**Camsap1 Calmodulin-regulated spectrin-associated protein 1 in Mus musculus**

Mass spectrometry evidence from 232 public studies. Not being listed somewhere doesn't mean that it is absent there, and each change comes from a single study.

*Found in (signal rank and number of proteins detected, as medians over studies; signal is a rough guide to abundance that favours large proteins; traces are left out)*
- cortical neurons (Mus musculus with West Nile virus) [#690 of 4800 (1 study)]
- embryo head [#1000 of 7400 (1 study)]
- MH22a cells [#1100 of 6300 (1 study)]
- thalamus [#1400 of 8800 (1 study)]
- cortical neurons [#1400 of 5800 (6 studies, 460 to 3000)]
- prefrontal cortex [#1400 of 5600 (4 studies, 1200 to 2400)]
- spermatogonia [#1600 of 5900 (2 studies, 1300 to 1900)]
- late 2-cell embryo [#1700 of 5200 (2 studies, 1600 to 1700)]
- late 1-cell embryo [#1700 of 5200 (2 studies, 1600 to 1800)]
- cerebral cortex [#1900 of 6300 (9 studies, middle half 1400 to 2000)]
- ML-1 cells [#2100 of 7000 (1 study)]
- B16-F10 cells [#2200 of 7400 (1 study)]
- MIN6 cells [#2400 of 8300 (1 study)]
- cultured hippocampal neurons [#1700 of 4400 (1 study)]
- spermatocytes [#2300 of 7000 (1 study)]
- MII oocytes [#2000 of 5200 (2 studies, 1800 to 2100)]
- podocytes [#2400 of 7400 (1 study)]
- anterior presomitic mesoderm [#2400 of 7500 (1 study)]
- posterior presomitic mesoderm [#2400 of 7400 (1 study)]
- cortical GFP-negative cells [#1900 of 4700 (1 study)]
- olfactory bulb [#2100 of 5200 (2 studies, 1900 to 2300)]
- brain [#2200 of 5800 (31 studies, middle half 1500 to 3400)]
- somites [#2500 of 7500 (1 study)]
- striatum [#2200 of 5700 (7 studies, 800 to 3900)]
- embryonic cerebral cortex [#2400 of 6200 (2 studies, 2200 to 2500)]
- corpus callosum [#2200 of 5100 (2 studies, 2100 to 2300)]
- midbrain [#2300 of 5100 (1 study)]
- E0771 cells [#2500 of 6000 (1 study)]
- frontal cortex [#2400 of 5400 (2 studies, 2000 to 2800)]
- NIH-3T3 cells [#2600 of 6200 (2 studies, 1900 to 3300)]
- skeletal muscle [#2000 of 3400 (2 studies, 1900 to 2100)]
- mixed forebrain culture [#2000 of 3300 (1 study)]
- hypothalamus [#2700 of 6300 (6 studies, 2100 to 3600)]
- hippocampus [#2600 of 5300 (22 studies, middle half 2100 to 3100)]
- cortico-hippocampal neurons [#2200 of 3800 (1 study)]
- neocortex [#2600 of 5100 (1 study)]
- heart left ventricle [#2600 of 5000 (1 study)]
- neuroblastoma tumor [#3300 of 8200 (2 studies, 3100 to 3500)]
- CGR8 cells [#2800 of 6000 (1 study)]
- hippocampal neurons [#3200 of 7300 (2 studies, 2300 to 4000)]
- lung fibroblasts [#3100 of 7100 (1 study)]
- neural retina [#3000 of 6200 (2 studies, 2700 to 3200)]
- activated B cells [#3300 of 7800 (2 studies, 1400 to 5200)]
- ventral tegmental area [#2100 of 3200 (1 study)]
- muscle-tendon junction [#2200 of 3400 (1 study)]
- embryonic fibroblasts [#3100 of 6600 (12 studies, middle half 2200 to 3800)]
- round spermatids [#3000 of 6100 (2 studies, 2600 to 3400)]
- pancreatic islets [#3500 of 8500 (2 studies, 2900 to 4100)]
- cancer-associated fibroblasts [#2900 of 5500 (1 study)]
- gastruloids [#2900 of 5500 (1 study)]
- testis [#3300 of 7200 (5 studies, 2000 to 5600)]
- Hepa 1-6 cells [#3400 of 7800 (1 study)]
- full-grown oocytes [#2400 of 3800 (2 studies, 2000 to 2900)]
- B cells [#3400 of 7500 (1 study)]
- nucleus accumbens [#3000 of 5400 (1 study)]
- muscle stem cells [#3400 of 6900 (1 study)]
- head [#3100 of 5800 (1 study)]
- B16 cells [#3100 of 5600 (1 study)]
- cerebellum [#3300 of 6600 (5 studies, 1100 to 4200)]
- CD8+ T cells [#3600 of 7700 (3 studies, 3500 to 3900)]
- heart [#2900 of 4800 (2 studies, 2500 to 3200)]
- retina [#3000 of 5400 (6 studies, 1000 to 4500)]
- oocytes [#2500 of 3700 (1 study)]
- primary neurons [#4000 of 9200 (1 study)]
- embryonic stem cells [#3200 of 5500 (8 studies, middle half 2900 to 3500)]
- diaphragm [#3400 of 6100 (1 study)]
- NSC-34 cells [#3500 of 6300 (1 study)]
- bone marrow-derived macrophages [#3900 of 7800 (1 study)]
- cortex [#3300 of 5400 (2 studies, 2500 to 4100)]
- cortical astrocytes [#3600 of 6500 (1 study)]
- colon epithelial cells [#3100 of 4700 (1 study)]
- spinal cord neural stem cells [#3300 of 5400 (1 study)]
- sciatic nerve [#3800 of 7000 (3 studies, 3700 to 4800)]
- embryo [#3400 of 5400 (2 studies, 2800 to 3900)]
- fibroblasts [#4200 of 7900 (1 study)]
- pluripotent stem cells [#4000 of 7000 (1 study)]
- C2C12 cells [#3700 of 6100 (2 studies, 3300 to 4200)]
- lung adenocarcinoma cells [#3600 of 5500 (1 study)]
- skin fibroblasts [#3600 of 5400 (1 study)]
- small cell lung cancer cells [#3700 of 5700 (1 study)]
- mast cells [#4100 of 6600 (1 study)]
- Th2 cells [#4300 of 7200 (1 study)]
- forebrain [#4500 of 7600 (1 study)]
- microglia [#4200 of 6300 (1 study)]
- hepatoma cells [#4900 of 8600 (1 study)]
- tenocytes [#4200 of 6200 (1 study)]
- primary myoblasts [#4100 of 6000 (1 study)]
- BV-2 cells [#4200 of 6200 (3 studies, 3600 to 5300)]
- CD4+ T cells [#4600 of 7200 (2 studies, 4400 to 4900)]
- IMG microglial cells [#5000 of 7800 (2 studies, 4900 to 5100)]
- blood progenitor cells [#5200 of 8300 (1 study)]
- Neuro-2a cells [#5000 of 7200 (2 studies, 4600 to 5300)]
- spinal cord stem cell cultures [#5100 of 7700 (1 study)]
- glomeruli [#6000 of 9700 (1 study)]
- ovary [#5500 of 7900 (1 study)]

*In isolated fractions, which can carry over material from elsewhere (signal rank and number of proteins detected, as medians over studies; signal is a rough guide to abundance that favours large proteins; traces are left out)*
- cerebral cortex, synaptoneurosomes [#1000 of 8600 (1 study)]
- hippocampus, synaptosomes [#990 of 4800 (1 study)]
- cerebral cortex, synaptosomes [#1700 of 6400 (2 studies, 990 to 2400)]
- hippocampus, cytosol [#2100 of 7800 (1 study)]
- cerebral cortex, cytosol [#2200 of 8200 (1 study)]

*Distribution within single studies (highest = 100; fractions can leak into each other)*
- brain 100, liver 39, kidney 35
- fractions of neural stem cells: cytosol 100, whole 71, nucleus 49

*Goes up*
- activated vs naive [primary B cells from mouse lymph nodes]: quantified only in Activated control (n=3)
- anti-CD40 + IL-4 (40 h) vs naive [B cells purified from lymph nodes of adult C57BL/6 mice]: quantified only in CD40 + IL-4 (n=3)
- anti-IgM + anti-CD40 (40 h) vs naive [B cells purified from lymph nodes of adult C57BL/6 mice]: quantified only in IgM + CD40 (n=3)
- anti-IgM + anti-CD40 + IL-4 (40 h) vs naive [B cells purified from lymph nodes of adult C57BL/6 mice]: quantified only in IgM + CD40 + IL-4 (n=3)
- anti-IgM + IL-4 (40 h) vs naive [B cells purified from lymph nodes of adult C57BL/6 mice]: quantified only in IgM + IL-4 (n=3)
- CD3/CD28 activation for 48 h vs non-stimulated, empty vector [primary CD4+ T cells from mice transduced with an empty vector]: 1.6-fold (n=4)
- CD3/CD28 stimulation for 48 h vs not stimulated, Foxk1 knockout [CD8+ T cells from wild-type mice]: 1.6-fold (n=4)
- 48 h of epiblast-like cell induction vs untreated [mouse embryonic stem cells (E14TG2a) differentiated towards epiblast-like cells]: 1.6-fold (n=4)
- 2iL to serum/LIF for 1 day vs 2iL [mouse E14Tg2a embryonic stem cells]: 1.7-fold (n=3)
- Coasy ASO vs control ASO, both on CDAHFD [liver of mice]: 1.5-fold (n=6)
- Neisseria OMVs (50 µg/mL, 24 h) vs PBS [mouse macrophages in culture]: 3.1-fold (n=3)
- postnatal day 5 vs day 2 [oocytes isolated from mouse ovaries]: 2.3-fold (n=6)
- 24 h 2D culture of primary hepatocytes vs whole liver [primary hepatocytes isolated from liver of adult male C57BL/6NTac mice and 2D-cultured vs liver of adult male C57BL/6NTac mice]: 3-fold (n=8)
- Ube2h conditional knockout vs wild type [sorted blood reticulocytes of mice]: 1.6-fold (n=3)
- Ube2h conditional knockout (Vav1-Cre) vs wild type [sorted blood reticulocytes of mice]: 1.6-fold (n=3)
- Maea conditional knockout (Vav1-Cre) vs wild type [sorted blood reticulocytes of mice]: 1.7-fold (n=2)
- round spermatids vs late diplotene spermatocytes [sorted male germ cells from mouse testis]: 1.7-fold (n=3)

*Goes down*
- Eif4a1 knockout vs wild type [splenic B cells from Cd23-cre mice activated for 24 h on CD40L-expressing feeder cells with IL-4]: 3-fold (n=3)
- smooth muscle Srf knockout vs Cre-negative control [whole aorta of Srf-floxed mice treated with tamoxifen]: 1.8-fold (n=6)
- Zbed6 knockout vs wild type [C2C12 mouse myoblast cells]: 1.9-fold
- CYLD-deficient vs wild-type, day 3 of reprogramming [mouse embryonic fibroblasts and early iPSC colonies during reprogramming with Yamanaka factors]: 1.8-fold (n=3)
- CYLD-deficient vs wild-type, day 4 of reprogramming [mouse embryonic fibroblasts and early iPSC colonies during reprogramming with Yamanaka factors]: 1.6-fold (n=3)
- 72 h vs 0 h [mouse embryonic stem cell-derived gastruloids]: 1.6-fold (n=3)
- osmotic stress (sucrose 450 mosm/L, 24 h) vs control medium, both mock transfected [mouse embryonic fibroblast (MEF) cells]: 1.9-fold (n=5)
- osmotic stress (sucrose 450 mosm/L, 24 h) vs control medium, both Bpgm knockdown [mouse embryonic fibroblast (MEF) cells]: 3.3-fold (n=5)
- 4F mini-oocytes (day 21) vs in vivo fully grown oocytes [oocyte-like cells (mini-oocytes) induced in culture from mouse embryonic stem cells vs fully grown oocytes collected from ovaries of mice]: 3-fold (n=3)
- 8F mini-oocytes (day 21) vs in vivo fully grown oocytes [oocyte-like cells (mini-oocytes) induced in culture from mouse embryonic stem cells vs fully grown oocytes collected from ovaries of mice]: 3.7-fold (n=3)
- siRNA knockdown vs negative control siRNA [cultured NG2-positive pericytes from mouse skin]: 1.6-fold (n=3)

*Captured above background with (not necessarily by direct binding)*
- Myc-BirA*-TRIM67 deltaRING pull-down vs Myc-BirA* alone [streptavidin pull-downs of biotinylated proteins from cultured mouse embryonic cortical neurons]: 2.4-fold (n=2)
- BirA*-GIT1 proximity labelling vs BirA* alone [streptavidin pull-downs of biotinylated proteins from mouse im-PSC-C2 pancreatic fibroblasts]: 3.5-fold (n=3)
- PSD-targeted TurboID vs no TurboID [streptavidin pull-downs from somatosensory cortex of Sim1-Cre mice (layer 5 PT neurons)]: quantified only in Sim1 PSD (n=2)
- Anxa1-Cre APEX2 pull-down vs Cre-negative control, Lrrk2 G2019S vehicle [streptavidin pull-downs of APEX2-biotinylated proteins from the substantia nigra pars compacta of adult mice with Anxa1-Cre-targeted dopamine neurons]: 8.7-fold (n=3)

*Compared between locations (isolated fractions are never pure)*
- cerebellum vs hippocampus, males [Mus musculus synaptic membranes]: 2-fold lower (n=4)
- cerebellum vs frontal cortex [Mus musculus]: 1.6-fold lower (n=8)
- kidney vs brain [Mus musculus]: 2.9-fold lower (n=2)
- liver vs brain [Mus musculus]: 2.6-fold lower (n=2)
- nucleus vs cytosol [mouse neural stem cells]: 2.1-fold lower (n=4)

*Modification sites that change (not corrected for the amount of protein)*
- S1041 phosphorylation (A2AHC3): JAK2 V617F vs wild-type JAK2, both untreated [mouse Ba/F3 pro-B cells expressing JAK2]: 1.6-fold higher (n=4)
- S1041 phosphorylation (A2AHC3): EPO vs untreated, wild-type JAK2 [mouse Ba/F3 pro-B cells expressing JAK2]: 1.8-fold higher (n=4)
- S1041 phosphorylation (A2AHC3): ruxolitinib and EPO vs EPO alone, wild-type JAK2 [mouse Ba/F3 pro-B cells expressing JAK2]: 2.4-fold lower (n=4)
- S1041 phosphorylation (A2AHC3): MEK inhibitor vs DMSO [mouse Ba/F3 pro-B cells expressing JAK2 V617F]: 1.9-fold lower (n=4)
- S1069 phosphorylation (A2AHC3): insulin stimulation vs no insulin, both untreated [3T3-L1 adipocytes differentiated in culture from fibroblasts]: quantified only in control insulin (n=4)
- S1069 phosphorylation (A2AHC3): insulin (100 nM, 10 min) vs no insulin, in control cells [mouse 3T3-L1 adipocytes differentiated in culture]: 4.4-fold higher (n=6)
- S1069 phosphorylation (A2AHC3): insulin (100 nM, 10 min) vs no insulin, in dexamethasone-treated cells [mouse 3T3-L1 adipocytes differentiated in culture]: 4.8-fold higher (n=4)
- S1069 phosphorylation (A2AHC3): insulin (100 nM, 10 min) vs no insulin, in TNF-treated cells [mouse 3T3-L1 adipocytes differentiated in culture]: 3.1-fold higher (n=4)
- S1069 phosphorylation (A2AHC3): insulin (100 nM, 10 min) vs no insulin, in MPQ-treated cells [mouse 3T3-L1 adipocytes differentiated in culture]: 4.8-fold higher (n=4); this study has 3 more such comparisons
- S1069 phosphorylation (A2AHC3): high-fat diet (vehicle) vs chow diet, both with insulin challenge [liver of mice]: quantified only in chow insulin (n=7)
- S1069 phosphorylation (A2AHC3): Fgfr2 lacking exon 18 overexpression vs GFP [mouse NMuMG mammary epithelial cells stably expressing the indicated construct]: 1.8-fold higher (n=4)
- S1069 phosphorylation (A2AHC3): Fgfr2 lacking exon 18 vs full-length Fgfr2 [mouse NMuMG mammary epithelial cells stably expressing the indicated construct]: 1.6-fold higher (n=4)
- S1133 phosphorylation (A2AHC3): insulin stimulation vs no insulin, both untreated [3T3-L1 adipocytes differentiated in culture from fibroblasts]: 1.9-fold higher (n=4)
- S1133 phosphorylation (A2AHC3): insulin (100 nM, 10 min) vs no insulin, in control cells [mouse 3T3-L1 adipocytes differentiated in culture]: 1.7-fold higher (n=6)
- S1133 phosphorylation (A2AHC3): insulin (100 nM, 10 min) vs no insulin, in dexamethasone-treated cells [mouse 3T3-L1 adipocytes differentiated in culture]: 1.6-fold higher (n=4)
- S1133 phosphorylation (A2AHC3): ruxolitinib and EPO vs EPO alone, wild-type JAK2 [mouse Ba/F3 pro-B cells expressing JAK2]: 1.7-fold lower (n=4)
- S1133 phosphorylation (A2AHC3): quizartinib (24 h) vs untreated [mouse Ba/F3 cells expressing FLT3-ITD with the insertion in the juxtamembrane domain]: 2.3-fold lower (n=4)
- S1135 phosphorylation (A2AHC3): 30 min of epiblast-like cell induction vs untreated [mouse embryonic stem cells (E14TG2a) differentiated towards epiblast-like cells]: 3-fold higher (n=4)
- S1135 phosphorylation (A2AHC3): 1 h of epiblast-like cell induction vs untreated [mouse embryonic stem cells (E14TG2a) differentiated towards epiblast-like cells]: 2.7-fold higher (n=4)
- S1135 phosphorylation (A2AHC3): pilocarpine-induced status epilepticus vs mock treatment, both 4 h after, diazepam given to both [hippocampus of adult male C57BL/6N mice]: 1.4-fold lower (n=4)
- S1359 phosphorylation (A2AHC3): TrkC D240A;D242A knock-in vs wild type [cortex of 4-6 week-old mice]: 1.4-fold lower (n=4)
- S1361 phosphorylation (A2AHC3): high KCl (56 mM, 5 min) vs low KCl (5.6 mM, 5 min) [cultured hippocampal neurons from mouse embryos (DIV21)]: 1.6-fold higher (n=4)
- S1361 phosphorylation (A2AHC3): pilocarpine-induced status epilepticus vs mock treatment, both 4 h after, diazepam given to both [hippocampus of adult male C57BL/6N mice]: 1.3-fold lower (n=4)
- S216 phosphorylation (A2AHC3): TrkC D240A;D242A knock-in vs wild type [cortex of 4-6 week-old mice]: 1.9-fold lower (n=4)
- S499 phosphorylation (A2AHC3): Ybx1 shRNA knockdown vs non-targeting shRNA [mouse Ba/F3 pro-B cells expressing JAK2 V617F]: 2.1-fold higher (n=4)
- S502 phosphorylation (A2AHC3): Ybx1 shRNA knockdown vs non-targeting shRNA [mouse Ba/F3 pro-B cells expressing JAK2 V617F]: 2.1-fold higher (n=4)
- S550 phosphorylation (A2AHC3): EPO vs untreated, wild-type JAK2 [mouse Ba/F3 pro-B cells expressing JAK2]: quantified only in WT untreated (n=4)
- S553 phosphorylation (A2AHC3): JAK2 V617F vs wild-type JAK2, both untreated [mouse Ba/F3 pro-B cells expressing JAK2]: 1.6-fold lower (n=4)
- S553 phosphorylation (A2AHC3): ruxolitinib and EPO vs EPO alone, wild-type JAK2 [mouse Ba/F3 pro-B cells expressing JAK2]: 1.9-fold lower (n=4)
- S560 phosphorylation (A2AHC3): TrkC D240A;D242A knock-in vs wild type [hippocampus of 4-week-old mice]: 1.4-fold higher (n=4)
- S569 phosphorylation (A2AHC3): 72 h of epiblast-like cell induction vs untreated [mouse embryonic stem cells (E14TG2a) differentiated towards epiblast-like cells]: 2.8-fold lower (n=4)
- S572 phosphorylation (A2AHC3): HBSS starvation (1 h) vs fed DMEM, in ULK1-re-expressing cells [ULK1/ULK2 double knockout mouse embryonic fibroblasts]: 2-fold higher (n=5)
- S572 phosphorylation (A2AHC3): high KCl (56 mM, 5 min) vs low KCl (5.6 mM, 5 min) [cultured hippocampal neurons from mouse embryos (DIV21)]: 1.8-fold lower (n=4)
- S638 phosphorylation (A2AHC3): high KCl (56 mM, 5 min) vs low KCl (5.6 mM, 5 min) [cultured hippocampal neurons from mouse embryos (DIV21)]: 3.5-fold higher (n=4)
- S734 phosphorylation (A2AHC3): Ybx1 shRNA knockdown vs non-targeting shRNA [mouse Ba/F3 pro-B cells expressing JAK2 V617F]: 1.5-fold higher (n=4)
- S734 and/or S736 phosphorylation (A2AHC3): EPO vs untreated, wild-type JAK2 [mouse Ba/F3 pro-B cells expressing JAK2]: 1.6-fold lower (n=4)
- S734 and/or S736 phosphorylation (A2AHC3): ruxolitinib and EPO vs EPO alone, wild-type JAK2 [mouse Ba/F3 pro-B cells expressing JAK2]: 1.6-fold higher (n=4)
- S736 phosphorylation (A2AHC3): Ybx1 shRNA knockdown vs non-targeting shRNA [mouse Ba/F3 pro-B cells expressing JAK2 V617F]: 1.7-fold higher (n=4)
- S823 phosphorylation (A2AHC3): Ybx1 shRNA knockdown vs non-targeting shRNA [mouse Ba/F3 pro-B cells expressing JAK2 V617F]: 2.1-fold lower (n=4)